# Arhgap6, Rho GTPase-activating protein 6 in Mus musculus

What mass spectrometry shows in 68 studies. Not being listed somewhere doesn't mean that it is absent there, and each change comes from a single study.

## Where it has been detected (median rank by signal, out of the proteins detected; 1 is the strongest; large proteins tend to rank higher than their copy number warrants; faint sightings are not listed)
* mast cells | no. 1600 of 6600 (1 study)
* Y1 cells | no. 1300 of 3400 (1 study)
* immortalized bone marrow-derived macrophages | no. 1900 of 5100 (1 study)
* bEnd.3 cells | no. 2500 of 5600 (1 study)
* midbrain | no. 2500 of 5100 (1 study)
* lung adenocarcinoma cells | no. 2600 of 5500 (1 study)
* ML-1 cells | no. 3000 of 7000 (1 study)
* lung | no. 3000 of 6300 (11 studies, middle half 2300 to 4400)
* hypothalamus | no. 3000 of 6300 (5 studies, 1300 to 3800)
* Ba/F3 cells | no. 2900 of 5300 (2 studies, 2500 to 3300)
* spleen | no. 3800 of 7400 (4 studies, 2800 to 5200)
* striatum | no. 3500 of 6100 (4 studies, 2100 to 6000)
* nucleus accumbens | no. 3300 of 5400 (1 study)
* LLC cells | no. 3400 of 5500 (1 study)
* bone marrow | no. 4100 of 7600 (2 studies, 4000 to 4200)
* brain | no. 4300 of 8000 (4 studies, 3100 to 5000)
* pericytes | no. 3500 of 5000 (1 study)
* frontal cortex | no. 3600 of 5400 (2 studies, 2800 to 4400)
* glomeruli | no. 5000 of 9700 (1 study)
* IMG microglial cells | no. 4600 of 8100 (1 study)
* gonadal white adipocytes | no. 4500 of 7600 (1 study)
* hippocampus | no. 4400 of 7100 (2 studies, 3700 to 5000)
* liver | no. 4500 of 7400 (6 studies, 2100 to 6500)
* sciatic nerve | no. 4400 of 7100 (2 studies, 4000 to 4900)
* bone marrow-derived macrophages | no. 4700 of 7800 (1 study)
* stomach | no. 4500 of 7100 (1 study)
* thoracic aorta | no. 4900 of 7900 (1 study)
* kidney | no. 5600 of 11000 (1 study)
* ovary | no. 4900 of 7900 (1 study)
* blood progenitor cells | no. 5000 of 8300 (1 study)
* Hepa 1-6 cells | no. 5300 of 7800 (1 study)
* visceral adipose tissue | no. 5800 of 8700 (1 study)
* colon | no. 5900 of 8800 (1 study)
* thalamus | no. 6100 of 8800 (1 study)

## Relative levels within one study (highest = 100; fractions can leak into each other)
* septum 100, striatum 92, tectum 56, olfactory bulb 50, down to cerebellum 18

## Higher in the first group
* primary B cells from mouse lymph nodes, activated in culture; LPS + IL-4 stimulation vs naive: 8x (n=3)
* mouse EPP2 pancreatic cancer cells with doxycycline-induced Cas9; Elp3 knockout vs control, both DMSO: 1.8x (n=5)
* mouse EPP2 pancreatic cancer cells with doxycycline-induced Cas9; 50 nM rapamycin (40 h) vs DMSO in control cells: 1.9x (n=5)
* mouse EPP2 pancreatic cancer cells with doxycycline-induced Cas9; Ctu1 knockout vs control, both with 50 nM rapamycin: 1.8x (n=5)
* mouse EPP2 pancreatic cancer cells with doxycycline-induced Cas9; Elp3 knockout vs control, both with 50 nM rapamycin: 2.1x (n=5); this study has 2 more such comparisons
* immortalized bone-marrow-derived macrophages from mice; extracellular lipid IVa vs extracellular Kdo2-lipid A (1 ng/mL, 24 h): 6x (n=3)
* kidney of C57BL/6J mice; 4 weeks vs 1 week of age: 1.7x (n=10)
* livers of adult female mice after 24 h fasting; hepatocyte Tsc1 knockout vs wild type: 1.7x (n=4)
* sciatic nerve of C57BL/6J mice; 14-week-old vs 4-week-old females: 1.6x (n=3)
* in vitro-expanded IL-17-producing γδ T cells from mouse lymph nodes; IL-1β and IL-23 (psoriatic) vs IL-7 alone (homeostatic): 1.8x (n=12)

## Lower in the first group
* B cells purified from lymph nodes of adult C57BL/6 mice; anti-CD40 (40 h) vs naive: 2.4x (n=3)
* B cells purified from lymph nodes of adult C57BL/6 mice; anti-CD40 + IL-4 (40 h) vs naive: quantified only in naive (n=3)
* B cells purified from lymph nodes of adult C57BL/6 mice; anti-IgM (40 h) vs naive: quantified only in naive (n=3)
* B cells purified from lymph nodes of adult C57BL/6 mice; anti-IgM + anti-CD40 (40 h) vs naive: quantified only in naive (n=3); this study has 2 more such comparisons
* FACS-sorted blood progenitor cells from mice; GATA-2 -77 enhancer mutant vs wild type: 1.6x (n=3)
* bone marrow-derived macrophages differentiated in vitro with M-CSF from C57BL/6J mice; LPS plus dexamethasone vs LPS alone (24 h): 1.8x (n=4)
* mouse Hepa1-6 hepatoma cells; 6-AN/Cys@ZIF-8 (24 h) vs untreated: 1.5x (n=4)
* immortalized adult-derived mouse microglial (IMG) cells; LPS (24 h) vs untreated, in Kdm5b knockout cells: 1.7x (n=3)
* Lin-negative leukemia stem cells sorted from spleens of leukemic mice; Slc6a6 (TauT) knockout vs wild type: 3x (n=5)
* right ventricle of mice; Pkp2 conditional knockout vs control: 2.7x (n=5)

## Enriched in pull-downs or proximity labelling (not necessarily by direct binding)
* streptavidin pull-downs of APEX2-biotinylated proteins from the striatum of adult mice with Anxa1-Cre-targeted dopamine axons; Anxa1-Cre APEX2 pull-down vs Cre-negative control, Lrrk2 G2019S vehicle: quantified only in G2019S vehicle (n=3)
* streptavidin pull-downs of APEX2-biotinylated proteins from the substantia nigra pars compacta of adult mice with Anxa1-Cre-targeted dopamine neurons; Anxa1-Cre APEX2 pull-down vs Cre-negative control, Lrrk2 G2019S vehicle: quantified only in G2019S vehicle (n=3)

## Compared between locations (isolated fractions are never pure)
* Mus musculus nuclear extract; lung vs liver, ZT7: 6.1x higher (n=3)
* Mus musculus nuclear extract; lung vs liver, ZT10: 6x higher (n=3)

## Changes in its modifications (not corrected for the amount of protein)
* S112 phosphorylation (O54834): ULK1/ULK2 double knockout mouse embryonic fibroblasts; HBSS starvation (1 h) vs fed DMEM, in ULK1-re-expressing cells: 2.2x lower (n=5)
* S335 phosphorylation (O54834): mouse Ba/F3 cells expressing FLT3-ITD with the insertion in the juxtamembrane domain; quizartinib (24 h) vs untreated: 1.7x higher (n=4)
* S365 phosphorylation (O54834): mouse Ba/F3 pro-B cells expressing JAK2; JAK2 V617F vs wild-type JAK2, both untreated: 2.1x lower (n=4)
* S365 phosphorylation (O54834): mouse Ba/F3 cells expressing FLT3-ITD with the insertion in the juxtamembrane domain; quizartinib (1.5 h) vs untreated: 9.1x lower (n=4)
* S365 phosphorylation (O54834): mouse Ba/F3 cells expressing FLT3-ITD with the insertion in the juxtamembrane domain; quizartinib (24 h) vs untreated: 2.2x lower (n=4)
* S368 phosphorylation (O54834): mouse Ba/F3 pro-B cells expressing JAK2; JAK2 V617F vs wild-type JAK2, both untreated: 2x lower (n=4)
* S368 phosphorylation (O54834): mouse Ba/F3 pro-B cells expressing JAK2; ruxolitinib and EPO vs EPO alone, wild-type JAK2: 1.6x lower (n=4)
* S665 phosphorylation (O54834): mouse Ba/F3 pro-B cells expressing JAK2; EPO vs untreated, wild-type JAK2: 2.4x lower (n=4)
* S665 phosphorylation (O54834): mouse Ba/F3 pro-B cells expressing JAK2; ruxolitinib and EPO vs EPO alone, wild-type JAK2: 2.7x higher (n=4)
* S669 phosphorylation (O54834): mouse Ba/F3 pro-B cells expressing JAK2; JAK2 V617F vs wild-type JAK2, both untreated: 2.8x lower (n=4)
* S669 phosphorylation (O54834): mouse Ba/F3 pro-B cells expressing JAK2; ruxolitinib and EPO vs EPO alone, wild-type JAK2: 1.5x higher (n=4)
* S669 phosphorylation (O54834): mouse Ba/F3 cells expressing FLT3-ITD with the insertion in the juxtamembrane domain; quizartinib (24 h) vs untreated: 3.5x higher (n=4)
* S675 phosphorylation (O54834): mouse Ba/F3 pro-B cells expressing JAK2; JAK2 V617F vs wild-type JAK2, both untreated: 2.9x lower (n=4)
* S675 phosphorylation (O54834): mouse Ba/F3 pro-B cells expressing JAK2; EPO vs untreated, wild-type JAK2: 1.7x lower (n=4)
* S675 phosphorylation (O54834): mouse Ba/F3 pro-B cells expressing JAK2; ruxolitinib and EPO vs EPO alone, wild-type JAK2: 1.9x higher (n=4)
* S712 phosphorylation (O54834): mouse Ba/F3 pro-B cells expressing JAK2; JAK2 V617F vs wild-type JAK2, both untreated: 3.3x lower (n=4)
* S718 phosphorylation (O54834): mouse Ba/F3 pro-B cells expressing JAK2; JAK2 V617F vs wild-type JAK2, both untreated: 15x lower (n=4)
* S718 phosphorylation (O54834): mouse Ba/F3 pro-B cells expressing JAK2; EPO vs untreated, wild-type JAK2: 8.9x lower (n=4)
* S718 phosphorylation (O54834): mouse Ba/F3 pro-B cells expressing JAK2; ruxolitinib and EPO vs EPO alone, wild-type JAK2: 2x higher (n=4)
* S758 phosphorylation (O54834): mouse Ba/F3 pro-B cells expressing JAK2; EPO vs untreated, wild-type JAK2: 2x lower (n=4)
* S758 phosphorylation (O54834): mouse Ba/F3 pro-B cells expressing JAK2; ruxolitinib and EPO vs EPO alone, wild-type JAK2: 2.5x higher (n=4)
* S758 phosphorylation (O54834): mouse Ba/F3 cells expressing FLT3-ITD with the insertion in the juxtamembrane domain; quizartinib (24 h) vs untreated: 2.4x higher (n=4)
* S790 phosphorylation (O54834): mouse Ba/F3 pro-B cells expressing JAK2; JAK2 V617F vs wild-type JAK2, both untreated: 4.7x lower (n=4)
* S790 phosphorylation (O54834): mouse Ba/F3 pro-B cells expressing JAK2; EPO vs untreated, wild-type JAK2: 2x lower (n=4)
* S824 phosphorylation (O54834): mouse Ba/F3 pro-B cells expressing JAK2; EPO vs untreated, wild-type JAK2: 1.8x higher (n=4)
* S842 phosphorylation (O54834): ULK1/ULK2 double knockout mouse embryonic fibroblasts; human ULK1 re-expression vs vector control, both starved in HBSS: 2.4x lower (n=5)
* S850 phosphorylation (O54834): mouse Ba/F3 cells expressing FLT3-ITD with the insertion in the juxtamembrane domain; quizartinib (24 h) vs untreated: 2.1x higher (n=4)
* S850 phosphorylation (O54834): ULK1/ULK2 double knockout mouse embryonic fibroblasts; human ULK1 re-expression vs vector control, both starved in HBSS: 1.6x lower (n=5)
* T351 phosphorylation (O54834): mouse Ba/F3 pro-B cells expressing JAK2; ruxolitinib and EPO vs EPO alone, wild-type JAK2: 2.1x lower (n=4)
* T351 phosphorylation (O54834): mouse Ba/F3 cells expressing FLT3-ITD with the insertion in the juxtamembrane domain; quizartinib (24 h) vs untreated: 2.7x higher (n=4)